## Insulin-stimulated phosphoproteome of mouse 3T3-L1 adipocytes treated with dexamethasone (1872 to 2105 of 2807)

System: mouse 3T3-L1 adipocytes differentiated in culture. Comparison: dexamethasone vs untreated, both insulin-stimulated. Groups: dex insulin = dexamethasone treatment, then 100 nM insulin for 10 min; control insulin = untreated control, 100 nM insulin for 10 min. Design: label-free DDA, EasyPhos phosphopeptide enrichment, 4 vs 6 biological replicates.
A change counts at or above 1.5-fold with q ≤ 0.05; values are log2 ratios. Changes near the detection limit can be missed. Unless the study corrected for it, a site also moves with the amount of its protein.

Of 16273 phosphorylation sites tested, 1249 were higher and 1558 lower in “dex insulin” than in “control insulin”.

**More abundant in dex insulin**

| Gene name | Site | Accession | Protein name | Log2 fold change | Replicates agreeing | q |
| --- | --- | --- | --- | --- | --- | --- |
| Pagr1a | T137 and/or S142 and/or S147 | Q99L02 | PAXIP1-associated glutamate-rich protein 1A | +0.8 | 4/4 | 0.02 |
| Epb41 | S678 | P48193 | Protein 4.1 | +0.8 | 4/4 | 0.005 |
| Tacc2 | S419 | Q9JJG0 | Transforming acidic coiled-coil-containing protein 2 | +0.8 | 4/4 | 0.003 |
| Chd1 | S1684 | P40201 | Chromodomain-helicase-DNA-binding protein 1 | +0.8 | 3/3 | 0.008 |
| Srrm2 | T252 | Q8BTI8 | Serine/arginine repetitive matrix protein 2 | +0.8 | 3/3 | 0.04 |
| Tns2 | S102 | Q8CGB6 | Tensin-2 | +0.8 | 3/3 | 0.04 |
| Lipe | S651 | P54310 | Hormone-sensitive lipase | +0.8 | 4/4 | 0.002 |
| Eps15l1 | S610 | Q60902 | Epidermal growth factor receptor substrate 15-like 1 | +0.8 | 4/4 | 0.002 |
| Nolc1 | S563 | E9Q5C9 | Nucleolar and coiled-body phosphoprotein 1 | +0.8 | 4/4 | 0.008 |
| Syde2 | S743 | E9PUP1 | Synapse defective 1, Rho GTPase, homolog 2 (C. elegans) | +0.8 | 4/4 | 0.03 |
| Synj1 | S1175 | Q8CHC4 | Synaptojanin-1 | +0.8 | 4/4 | 0.01 |
| Stard13 | S572 | Q923Q2 | StAR-related lipid transfer protein 13 | +0.8 | 4/4 | 0.0006 |
| Rad23a | S123 | P54726 | UV excision repair protein RAD23 homolog A | +0.8 | 4/4 | 0.004 |
| Bclaf1 | S494 | Q8K019 | Bcl-2-associated transcription factor 1 | +0.8 | 4/4 | 0.0008 |
| Psip1 | S102 | Q99JF8 | PC4 and SFRS1-interacting protein | +0.8 | 4/4 | 0.03 |
| Pcm1 | S119 | Q9R0L6 | Pericentriolar material 1 protein | +0.8 | 4/4 | 0.009 |
| Safb2 | S655 | Q80YR5 | Scaffold attachment factor B2 | +0.8 | 4/4 | 0.01 |
| Ubap2l | S436 | Q80X50 | Ubiquitin-associated protein 2-like | +0.8 | 4/4 | 0.01 |
| Tns3 | S934 | Q5SSZ5 | Tensin-3 | +0.8 | 4/4 | 0.01 |
| Hdgfl2 | S366 and/or S367 | Q3UMU9 | Hepatoma-derived growth factor-related protein 2 | +0.8 | 4/4 | 0.002 |
| Zc3h6 | S1150 | Q8BYK8 | Zinc finger CCCH domain-containing protein 6 | +0.8 | 4/4 | 0.005 |
| Zhx3 | S703 | Q8C0Q2 | Zinc fingers and homeoboxes protein 3 | +0.8 | 4/4 | 0.002 |
| Ulk1 | S555 | O70405 | Serine/threonine-protein kinase ULK1 | +0.8 | 4/4 | 0.02 |
| Crebbp | S120 | P45481 | Histone lysine acetyltransferase CREBBP | +0.8 | 4/4 | 0.0004 |
| Jade3 | S774 and/or S776 | Q6IE82 | Protein Jade-3 | +0.8 | 4/4 | 0.003 |
| Prr5 | S372 | Q812A5 | Proline-rich protein 5 | +0.8 | 4/4 | 0.003 |
| Carmil1 | S1262 | Q6EDY6 | F-actin-uncapping protein LRRC16A | +0.8 | 4/4 | 0.001 |
| Zfp36l2 | S127 | P23949 | mRNA decay activator protein ZFP36L2 | +0.8 | 4/4 | 0.001 |
| Cavin1 | Y310 | O54724 | Caveolae-associated protein 1 | +0.8 | 4/4 | 0.003 |
| Bclaf1 | S177 | Q8K019 | Bcl-2-associated transcription factor 1 | +0.8 | 4/4 | 0.001 |
| Miga2 | S276 | Q8BK03 | Mitoguardin 2 | +0.8 | 4/4 | 0.02 |
| Golgb1 | S1794 | E9PVZ8 | Golgin B1 | +0.8 | 4/4 | 0.02 |
| Entr1 | S241 and/or S245 | A2AIW0 | Endosome-associated-trafficking regulator 1 | +0.8 | 4/4 | 0.001 |
| Ncbp3 | S563 | Q8BZR9 | Nuclear cap-binding protein subunit 3 | +0.8 | 4/4 | 0.0006 |
| Dbr1 | S28 | Q923B1 | Lariat debranching enzyme | +0.8 | 4/4 | 0.008 |
| Col4a2 | S1470 | P08122 | Collagen alpha-2(IV) chain | +0.8 | 4/4 | 0.01 |
| Srsf5 | S247 | O35326 | Serine/arginine-rich splicing factor 5 | +0.8 | 4/4 | 0.007 |
| Aff1 | S191 | O88573 | AF4/FMR2 family member 1 | +0.8 | 3/3 | 0.01 |
| Tra2b | T201 | P62996 | Transformer-2 protein homolog beta | +0.8 | 4/4 | 0.002 |
| Gtf2f1 | S433 | Q3THK3 | General transcription factor IIF subunit 1 | +0.8 | 4/4 | 0.001 |
| Tob2 | S255 | Q9JM55 | Protein Tob2 | +0.8 | 4/4 | 0.01 |
| Cavin3 | S4 | Q91VJ2 | Caveolae-associated protein 3 | +0.8 | 4/4 | 0.003 |
| Uimc1 | S665 | Q5U5Q9 | BRCA1-A complex subunit RAP80 | +0.8 | 4/4 | 0.008 |
| Prrc2b | S415 | Q7TPM1 | Protein PRRC2B | +0.8 | 4/4 | 0.006 |
| Letmd1 | S190 | Q924L1 | LETM1 domain-containing protein 1 | +0.8 | 4/4 | 0.03 |
| Cavin1 | T40 | O54724 | Caveolae-associated protein 1 | +0.8 | 4/4 | 0.01 |
| Ahnak | S5303 | E9Q616 | AHNAK nucleoprotein | +0.8 | 4/4 | 0.01 |
| Borcs6 | T201 | Q9D6W8 | BLOC-1-related complex subunit 6 | +0.8 | 4/4 | 0.007 |
| Pxn | Y118 | Q8VI36 | Paxillin | +0.8 | 4/4 | 0.03 |
| Btf3l4 | S153 | Q9CQH7 | Transcription factor BTF3 homolog 4 | +0.8 | 4/4 | 0.002 |
| Calcoco1 | S563 | Q8CGU1 | Calcium-binding and coiled-coil domain-containing protein 1 | +0.8 | 4/4 | 0.005 |
| Slc1a3 | Y523 | P56564 | Excitatory amino acid transporter 1 | +0.8 | 4/4 | 0.002 |
| Naa10 | S205 | Q9QY36 | N-alpha-acetyltransferase 10 | +0.8 | 4/4 | 0.0006 |
| Phldb1 | S585 | Q6PDH0 | Pleckstrin homology-like domain family B member 1 | +0.8 | 4/4 | 0.03 |
| Lmna | S107 | P48678 | Prelamin-A/C | +0.8 | 4/4 | 0.002 |
| Nfil3 | S301 | O08750 | Nuclear factor interleukin-3-regulated protein | +0.8 | 4/4 | 0.007 |
| Htatsf1 | S621 | Q8BGC0 | 17S U2 SnRNP complex component HTATSF1 | +0.8 | 4/4 | 0.005 |
| Mtres1 | S124 | Q9CQF4 | Mitochondrial transcription rescue factor 1 | +0.8 | 4/4 | 0.003 |
| Brd4 | S1086 | Q9ESU6 | Bromodomain-containing protein 4 | +0.8 | 4/4 | 0.02 |
| Mylk | S1801 | Q6PDN3 | Myosin light chain kinase, smooth muscle | +0.8 | 4/4 | 0.04 |
| Nucks1 | S214 | Q80XU3 | Nuclear ubiquitous casein and cyclin-dependent kinase substrate 1 | +0.8 | 4/4 | 0.01 |
| Phldb1 | S472 | Q6PDH0 | Pleckstrin homology-like domain family B member 1 | +0.8 | 4/4 | 0.002 |
| Zc3h13 | S371 | E9Q784 | Zinc finger CCCH domain-containing protein 13 | +0.8 | 4/4 | 0.01 |
| Znf263 | S180 | Q8CF60 | Zinc finger protein 263 | +0.8 | 4/4 | 0.003 |
| Osbp | S377 | Q3B7Z2 | Oxysterol-binding protein 1 | +0.7 | 4/4 | 0.008 |
| Tcf7l1 | S168 | Q9Z1J1 | Transcription factor 7-like 1 | +0.7 | 4/4 | 0.02 |
| Cep135 | T637 | Q6P5D4 | Centrosomal protein of 135 kDa | +0.7 | 4/4 | 0.004 |
| Bclaf1 | S510 | Q8K019 | Bcl-2-associated transcription factor 1 | +0.7 | 4/4 | 0.002 |
| Ddhd2 | S447 | Q80Y98 | Triacylglycerol hydrolase DDHD2 | +0.7 | 4/4 | 0.02 |
| Pcm1 | S110 | Q9R0L6 | Pericentriolar material 1 protein | +0.7 | 4/4 | 0.004 |
| Kmt2c | S46 | Q8BRH4 | Histone-lysine N-methyltransferase 2C | +0.7 | 4/4 | 0.01 |
| H2bc7/H2bc1/H2bc3/… | S76 | P10853 | Histone H2B type 1-F/J/L | +0.7 | 4/4 | 0.009 |
| Gpatch8 | S1039 | A2A6A1 | G patch domain-containing protein 8 | +0.7 | 4/4 | 0.002 |
| Golgb1 | S1792 | E9PVZ8 | Golgin B1 | +0.7 | 4/4 | 0.002 |
| Eif4b | S445 | Q8BGD9 | Eukaryotic translation initiation factor 4B | +0.7 | 4/4 | 0.002 |
| Sash1 | S380 | P59808 | SAM and SH3 domain-containing protein 1 | +0.7 | 4/4 | 0.04 |
| Pom121 | S588 | Q8K3Z9 | Nuclear envelope pore membrane protein POM 121 | +0.7 | 4/4 | 0.006 |
| Srsf2 | S189 | Q62093 | Serine/arginine-rich splicing factor 2 | +0.7 | 4/4 | 0.01 |
| Cdc42ep1 | T197 | Q91W92 | Cdc42 effector protein 1 | +0.7 | 4/4 | 0.007 |
| Mrtfa | S41 | Q8K4J6 | Myocardin-related transcription factor A | +0.7 | 4/4 | 0.006 |
| Rbm33 | S357 | Q9CXK9 | RNA-binding protein 33 | +0.7 | 4/4 | 0.02 |
| Rab3ip | S240 | Q68EF0 | Rab-3A-interacting protein | +0.7 | 3/3 | 0.009 |
| Pwwp3b | S128 | Q4VA55 | PWWP domain-containing DNA repair factor 3B | +0.7 | 4/4 | 0.001 |
| Cir1 | S202 | Q9DA19 | Corepressor interacting with RBPJ 1 | +0.7 | 4/4 | 0.002 |
| Lmo7 | S1020 | E9PYF4 | LIM domain only 7 | +0.7 | 4/4 | 0.0006 |
| Atp5f1c | S146 | Q91VR2 | ATP synthase F(1) complex subunit gamma, mitochondrial | +0.7 | 3/3 | 0.006 |
| Nr2c2 | T352 | P49117 | Nuclear receptor subfamily 2 group C member 2 | +0.7 | 4/4 | 0.01 |
| Zc3h13 | S369 | E9Q784 | Zinc finger CCCH domain-containing protein 13 | +0.7 | 4/4 | 0.01 |
| Pacsin3 | S276 | Q99JB8 | Protein kinase C and casein kinase II substrate protein 3 | +0.7 | 4/4 | 0.002 |
| Sh3pxd2a | S1008 | O89032 | SH3 and PX domain-containing protein 2A | +0.7 | 4/4 | 0.0007 |
| Casc3 | S115 | Q8K3W3 | Protein CASC3 | +0.7 | 4/4 | 0.007 |
| Hirip3 | S80 | Q8BLH7 | HIRA-interacting protein 3 | +0.7 | 4/4 | 0.008 |
| Cavin2 | T276 | Q63918 | Caveolae-associated protein 2 | +0.7 | 4/4 | 0.007 |
| Abcc4 | T648 | E9Q236 | ATP-binding cassette sub-family C member 4 | +0.7 | 4/4 | 0.04 |
| Mia2 | S1240 | Q91ZV0 | Melanoma inhibitory activity protein 2 | +0.7 | 4/4 | 0.03 |
| Cobll1 | S770 | Q3UMF0 | Cordon-bleu protein-like 1 | +0.7 | 4/4 | 0.002 |
| Psip1 | S272 | Q99JF8 | PC4 and SFRS1-interacting protein | +0.7 | 4/4 | 0.01 |
| Ndrg1 | S2 | Q62433 | Protein NDRG1 | +0.7 | 4/4 | 0.002 |
| Ccdc85c | S247 | E9Q6B2 | Coiled-coil domain-containing protein 85C | +0.7 | 4/4 | 0.002 |
| Phldb1 | S520 | Q6PDH0 | Pleckstrin homology-like domain family B member 1 | +0.7 | 4/4 | 0.001 |
| Esyt2 | S685 | Q3TZZ7 | Extended synaptotagmin-2 | +0.7 | 4/4 | 0.02 |
| Synj1 | Y1188 | Q8CHC4 | Synaptojanin-1 | +0.7 | 4/4 | 0.02 |
| Mff | T112 | Q6PCP5 | Mitochondrial fission factor | +0.7 | 4/4 | 0.003 |
| Pak2 | T154 | Q8CIN4 | Serine/threonine-protein kinase PAK 2 | +0.7 | 4/4 | 0.03 |
| Col3a1 | S1381 | P08121 | Collagen alpha-1(III) chain | +0.7 | 4/4 | 0.01 |
| Cep170b | S1186 | Q80U49 | Centrosomal protein of 170 kDa protein B | +0.7 | 4/4 | 0.009 |
| Phldb1 | S522 | Q6PDH0 | Pleckstrin homology-like domain family B member 1 | +0.7 | 4/4 | 0.002 |
| Lpin1 | S328 | Q91ZP3 | Phosphatidate phosphatase LPIN1 | +0.7 | 4/4 | 0.002 |
| Bnip3l | S119 | Q9Z2F7 | BCL2/adenovirus E1B 19 kDa protein-interacting protein 3-like | +0.7 | 4/4 | 0.02 |
| Hdgfl2 | S235 | Q3UMU9 | Hepatoma-derived growth factor-related protein 2 | +0.7 | 4/4 | 0.02 |
| Phldb1 | S976 | Q6PDH0 | Pleckstrin homology-like domain family B member 1 | +0.7 | 4/4 | 0.02 |
| Garre1 | S935 | Q8C5X1 | Granule associated Rac and RHOG effector 1 | +0.7 | 4/4 | 0.04 |
| Tacc1 | S401 | Q6Y685 | Transforming acidic coiled-coil-containing protein 1 | +0.7 | 4/4 | 0.007 |
| Ncbp3 | S25 | Q8BZR9 | Nuclear cap-binding protein subunit 3 | +0.7 | 4/4 | 0.006 |
| Limd1 | S659 | Q9QXD8 | LIM domain-containing protein 1 | +0.7 | 4/4 | 0.005 |
| Yy1 | S120 | Q00899 | Transcriptional repressor protein YY1 | +0.7 | 4/4 | 0.006 |
| Mlx | S52 | O08609 | Max-like protein X | +0.7 | 3/3 | 0.03 |

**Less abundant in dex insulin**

| Gene name | Residue | Protein id | Protein name | Log2 fold change | Replicates agreeing | q |
| --- | --- | --- | --- | --- | --- | --- |
| Rab11fip5 | S640 | Q8R361 | Rab11 family-interacting protein 5 | -1.0 | 4/4 | 0.003 |
| Dgat1 | S40 | Q9Z2A7 | Diacylglycerol O-acyltransferase 1 | -1.0 | 4/4 | 0.0006 |
| Map1a | T1003 | Q9QYR6 | Microtubule-associated protein 1A | -1.0 | 4/4 | 0.02 |
| Trappc12 | S309 | Q8K2L8 | Trafficking protein particle complex subunit 12 | -1.0 | 4/4 | 0.01 |
| Ahnak | S2840 | E9Q616 | AHNAK nucleoprotein | -1.0 | 4/4 | 0.02 |
| Ankrd17 | S15 | Q99NH0 | Ankyrin repeat domain-containing protein 17 | -1.0 | 4/4 | 0.05 |
| Usp9y | S1609 | F8VPU6 | Ubiquitin carboxyl-terminal hydrolase 9Y | -1.0 | 4/4 | 0.02 |
| Add1 | T610 | Q9QYC0 | Alpha-adducin | -1.0 | 4/4 | 0.002 |
| Tpx2 | S486 | A2APB8 | Targeting protein for Xklp2 | -1.0 | 3/3 | 0.03 |
| Marcks | S156 | P26645 | Myristoylated alanine-rich C-kinase substrate | -1.0 | 3/3 | 0.01 |
| Add3 | S677 | Q9QYB5 | Gamma-adducin | -1.0 | 4/4 | 0.001 |
| Acap2 | S384 | Q6ZQK5 | Arf-GAP with coiled-coil, ANK repeat and PH domain-containing protein 2 | -1.0 | 4/4 | 0.002 |
| Pcyt1a | S315 | P49586 | Choline-phosphate cytidylyltransferase A | -1.0 | 4/4 | 0.0004 |
| Osbpl8 | S342 | B9EJ86 | Oxysterol-binding protein-related protein 8 | -1.0 | 4/4 | 0.005 |
| Palm | S116 | Q9Z0P4 | Paralemmin-1 | -1.0 | 4/4 | 0.004 |
| Dhx34 | S749 and/or S750 | Q9DBV3 | Probable ATP-dependent RNA helicase DHX34 | -1.0 | 4/4 | 0.002 |
| Add1 | S12 | Q9QYC0 | Alpha-adducin | -1.0 | 4/4 | 0.0002 |
| Aff3 | S782 | P51827 | AF4/FMR2 family member 3 | -1.0 | 4/4 | 0.002 |
| Sipa1l2 | S149 | Q80TE4 | Signal-induced proliferation-associated 1-like protein 2 | -1.0 | 4/4 | 0.003 |
| Samd14 | S179 | Q8K070 | Sterile alpha motif domain-containing protein 14 | -1.0 | 3/3 | 0.02 |
| Samd14 | T181 | Q8K070 | Sterile alpha motif domain-containing protein 14 | -1.0 | 3/3 | 0.02 |
| Relch | S422 | Q148V7 | RAB11-binding protein RELCH | -1.0 | 4/4 | 0.005 |
| Usp9x | S2547 | P70398 | Ubiquitin carboxyl-terminal hydrolase 9X | -1.0 | 4/4 | 0.008 |
| Slc4a7 | S271 | Q8BTY2 | Sodium bicarbonate cotransporter 3 | -1.0 | 2/2 | 0.01 |
| Fyn | S21 | P39688 | Tyrosine-protein kinase Fyn | -1.0 | 4/4 | 0.03 |
| Mtss2 | S575 | Q6P9S0 | Protein MTSS 2 | -1.0 | 2/2 | 0.01 |
| Prkar2b | S83 and/or S85 | P31324 | cAMP-dependent protein kinase type II-beta regulatory subunit | -1.0 | 4/4 | 0.05 |
| Mcm2 | S21 | P97310 | DNA replication licensing factor MCM2 | -1.0 | 4/4 | 0.02 |
| Pdzd2 | S1818 | E9Q1M1 | PDZ domain-containing protein 2 | -1.0 | 4/4 | 0.002 |
| Tnks1bp1 | S300 | P58871 | 182 kDa tankyrase-1-binding protein | -1.0 | 4/4 | 0.03 |
| Atad2b | S317 | E9Q166 | ATPase family, AAA domain containing 2B | -1.0 | 3/3 | 0.004 |
| Glcci1 | S136 and/or S139 | Q8K3I9 | Glucocorticoid-induced transcript 1 protein | -0.9 | 4/4 | 0.001 |
| Mta1 | S576 | Q8K4B0 | Metastasis-associated protein MTA1 | -0.9 | 4/4 | 0.0009 |
| Sipa1l2 | S1488 | Q80TE4 | Signal-induced proliferation-associated 1-like protein 2 | -0.9 | 4/4 | 0.0006 |
| Map1s | S462 | Q8C052 | Microtubule-associated protein 1S | -0.9 | 4/4 | 0.0004 |
| Tsc2 | S939 | Q61037 | Tuberin | -0.9 | 4/4 | 0.004 |
| Ptch1 | T1181 | Q61115 | Protein patched homolog 1 | -0.9 | 4/4 | 0.01 |
| Pla2g4a | S515 | P47713 | Cytosolic phospholipase A2 | -0.9 | 2/2 | 0.04 |
| Rpl13 | S140 | P47963 | Large ribosomal subunit protein eL13 | -0.9 | 3/3 | 0.01 |
| Map1a | S999 | Q9QYR6 | Microtubule-associated protein 1A | -0.9 | 4/4 | 0.02 |
| Afap1l2 | S344 | Q5DTU0 | Actin filament-associated protein 1-like 2 | -0.9 | 4/4 | 0.0003 |
| Bltp3b | S418 | A2RSJ4 | Bridge-like lipid transfer protein family member 3B | -0.9 | 4/4 | 0.02 |
| Wfs1 | S11 | P56695 | Wolframin | -0.9 | 4/4 | 0.009 |
| Rps6ka3 | S369 | P18654 | Ribosomal protein S6 kinase alpha-3 | -0.9 | 4/4 | 0.01 |
| Micall2 | S143 | Q3TN34 | MICAL-like protein 2 | -0.9 | 4/4 | 0.0007 |
| Tut7 | S705 | Q5BLK4 | Terminal uridylyltransferase 7 | -0.9 | 4/4 | 0.002 |
| Ppp1r3b | S260 | Q8C767 | Protein phosphatase 1 regulatory subunit 3B | -0.9 | 3/3 | 0.008 |
| Llgl1 | S982 | Q80Y17 | Lethal(2) giant larvae protein homolog 1 | -0.9 | 4/4 | 0.008 |
| Llgl1 | S986 | Q80Y17 | Lethal(2) giant larvae protein homolog 1 | -0.9 | 4/4 | 0.008 |
| Pikfyve | S329 | Q9Z1T6 | 1-phosphatidylinositol 3-phosphate 5-kinase | -0.9 | 4/4 | 0.03 |
| Dbndd2 | S117 | Q9CRD4 | Dysbindin domain-containing protein 2 | -0.9 | 4/4 | 0.0006 |
| Pcf11 | S369 | G3X9Z4 | Pre-mRNA cleavage complex 2 protein Pcf11 | -0.9 | 4/4 | 0.02 |
| Fat1 | S4297 | A0A1L1SQU7 | FAT atypical cadherin 1 | -0.9 | 4/4 | 0.02 |
| Acly | S455 | Q91V92 | ATP-citrate synthase | -0.9 | 4/4 | 0.009 |
| Ammecr1l | S74 | Q8JZZ6 | AMMECR1-like protein | -0.9 | 4/4 | 0.01 |
| Rtn4 | S109 | Q99P72 | Reticulon-4 | -0.9 | 4/4 | 0.001 |
| Ppp1r18 | S125 | Q8BQ30 | Phostensin | -0.9 | 4/4 | 0.04 |
| Epb41l1 | S544 | Q9Z2H5 | Band 4.1-like protein 1 | -0.9 | 4/4 | 0.03 |
| Sipa1l1 | S208 | Q8C0T5 | Signal-induced proliferation-associated 1-like protein 1 | -0.9 | 4/4 | 0.005 |
| Bin1 | S324 | O08539 | Myc box-dependent-interacting protein 1 | -0.9 | 4/4 | 0.004 |
| Atp7a | S1454 | Q64430 | Copper-transporting ATPase 1 | -0.9 | 3/3 | 0.008 |
| Ap3d1 | S784 | O54774 | AP-3 complex subunit delta-1 | -0.9 | 4/4 | 0.003 |
| Gars1 | S643 | Q9CZD3 | Glycine--tRNA ligase | -0.9 | 3/3 | 0.003 |
| Tanc1 | S204 | Q0VGY8 | Protein TANC1 | -0.9 | 2/2 | 0.03 |
| Fgd1 | Y93 | P52734 | FYVE, RhoGEF and PH domain-containing protein 1 | -0.9 | 4/4 | 0.02 |
| Fchsd2 | Y659 | Q3USJ8 | F-BAR and double SH3 domains protein 2 | -0.9 | 4/4 | 0.01 |
| Eps8 | S658 | Q08509 | Epidermal growth factor receptor kinase substrate 8 | -0.9 | 4/4 | 0.004 |
| Wdr59 | S361 | Q8C0M0 | GATOR2 complex protein WDR59 | -0.9 | 3/3 | 0.004 |
| Trip12 | S1020 | G5E870 | E3 ubiquitin-protein ligase TRIP12 | -0.9 | 4/4 | 0.01 |
| Fasn | T976 | P19096 | Fatty acid synthase | -0.9 | 3/3 | 0.03 |
| Slc4a7 | S89 | Q8BTY2 | Sodium bicarbonate cotransporter 3 | -0.9 | 4/4 | 0.0001 |
| Sntb2 | S90 | Q61235 | Beta-2-syntrophin | -0.9 | 4/4 | 0.0007 |
| Atp2b1 | S1177 | G5E829 | Plasma membrane calcium-transporting ATPase 1 | -0.9 | 4/4 | 0.004 |
| Flna | S1084 | Q8BTM8 | Filamin-A | -0.9 | 3/3 | 0.002 |
| Sos1 | T1208 | Q62245 | Son of sevenless homolog 1 | -0.9 | 4/4 | 0.01 |
| Lbr | S73 | Q3U9G9 | Delta(14)-sterol reductase LBR | -0.9 | 4/4 | 0.01 |
| Ep400 | S1650 | Q8CHI8 | E1A-binding protein p400 | -0.9 | 4/4 | 0.02 |
| Twf1 | S143 | Q91YR1 | Twinfilin-1 | -0.9 | 4/4 | 0.002 |
| Ccnk | S9 | O88874 | Cyclin-K | -0.9 | 4/4 | 0.01 |
| Sh3bp5 | S378 and/or S379 | Q9Z131 | SH3 domain-binding protein 5 | -0.9 | 2/2 | 0.02 |
| Asap1 | S1045 | Q9QWY8 | Arf-GAP with SH3 domain, ANK repeat and PH domain-containing protein 1 | -0.9 | 3/3 | 0.007 |
| Sipa1l1 | S1544 | Q8C0T5 | Signal-induced proliferation-associated 1-like protein 1 | -0.9 | 4/4 | 0.007 |
| Apbb1ip | S542 | Q8R5A3 | Amyloid beta A4 precursor protein-binding family B member 1-interacting protein | -0.9 | 3/3 | 0.01 |
| Pea15 | S116 | Q62048 | Astrocytic phosphoprotein PEA-15 | -0.9 | 4/4 | 0.004 |
| Ptpn23 | T1187 | Q6PB44 | Tyrosine-protein phosphatase non-receptor type 23 | -0.9 | 3/3 | 0.01 |
| Farp1 | S427 | F8VPU2 | FERM, ARHGEF and pleckstrin domain-containing protein 1 | -0.9 | 4/4 | 0.006 |
| Peak1 | T778 | Q69Z38 | Inactive tyrosine-protein kinase PEAK1 | -0.9 | 3/3 | 0.02 |
| Kif13a | T1717 | Q9EQW7 | Kinesin-like protein KIF13A | -0.9 | 4/4 | 0.0009 |
| Nhsl3 | S667 | A2A7S8 | NHS-like protein 3 | -0.9 | 2/2 | 0.007 |
| Tfe3 | S565 | Q64092 | Transcription factor E3 | -0.9 | 4/4 | 0.009 |
| Arhgef6 | S487 | Q8K4I3 | Rho guanine nucleotide exchange factor 6 | -0.9 | 2/2 | 0.008 |
| Ablim1 | S475 | Q8K4G5 | Actin-binding LIM protein 1 | -0.9 | 4/4 | 0.003 |
| Ahnak | S4184 | E9Q616 | AHNAK nucleoprotein | -0.9 | 4/4 | 0.01 |
| Wiz | S1043 | O88286 | Protein Wiz | -0.9 | 4/4 | 0.003 |
| Arhgef2 | S955 | Q60875 | Rho guanine nucleotide exchange factor 2 | -0.9 | 4/4 | 0.01 |
| Pml | S17 | Q60953 | Protein PML | -0.9 | 4/4 | 0.001 |
| Abcc1 | S290 | O35379 | Multidrug resistance-associated protein 1 | -0.9 | 4/4 | 0.03 |
| Wdr91 | S257 | Q7TMQ7 | WD repeat-containing protein 91 | -0.9 | 4/4 | 0.0002 |
| Neo1 | S1330 | P97798 | Neogenin | -0.9 | 4/4 | 0.03 |
| Samd4a | S573 | Q8CBY1 | Protein Smaug homolog 1 | -0.9 | 4/4 | 0.01 |
| Syne2 | S6379 | Q6ZWQ0 | Nesprin-2 | -0.9 | 3/3 | 0.02 |
| Znf608 | T480 | Q56A10 | Zinc finger protein 608 | -0.9 | 3/3 | 0.009 |
| Cald1 | S141 | E9QA15 | Caldesmon 1 | -0.9 | 4/4 | 0.001 |
| Tmem94 | S444 and/or S445 | Q7TSH8 | Transmembrane protein 94 | -0.9 | 4/4 | 0.02 |
| Dock7 | S180 | Q8R1A4 | Dedicator of cytokinesis protein 7 | -0.9 | 4/4 | 0.002 |
| Epb41l1 | S430 | Q9Z2H5 | Band 4.1-like protein 1 | -0.9 | 4/4 | 0.007 |
| Sh3glb2 | S400 | Q8R3V5 | Endophilin-B2 | -0.9 | 4/4 | 0.01 |
| Med13 | S893 | Q5SWW4 | Mediator of RNA polymerase II transcription subunit 13 | -0.9 | 4/4 | 0.04 |
| Usp9x | S1609 | P70398 | Ubiquitin carboxyl-terminal hydrolase 9X | -0.9 | 4/4 | 0.02 |
| Mta1 | S449 | Q8K4B0 | Metastasis-associated protein MTA1 | -0.9 | 4/4 | 0.0008 |
| Tmem175 | S13 | Q9CXY1 | Endosomal/lysosomal proton channel TMEM175 | -0.9 | 3/3 | 0.001 |
| Htt | S398 and/or S411 | P42859 | Huntingtin | -0.9 | 4/4 | 0.008 |
| Ptpn14 | S762 | Q62130 | Tyrosine-protein phosphatase non-receptor type 14 | -0.9 | 2/2 | 0.02 |
| Myh10 | S1956 | Q61879 | Myosin-10 | -0.9 | 4/4 | 0.004 |
| Mical3 | S1150 | Q8CJ19 | [F-actin]-monooxygenase MICAL3 | -0.9 | 3/3 | 0.006 |
| Dclk1 | S332 | Q9JLM8 | Serine/threonine-protein kinase DCLK1 | -0.9 | 4/4 | 0.002 |
| Trip12 | S310 | G5E870 | E3 ubiquitin-protein ligase TRIP12 | -0.9 | 4/4 | 0.002 |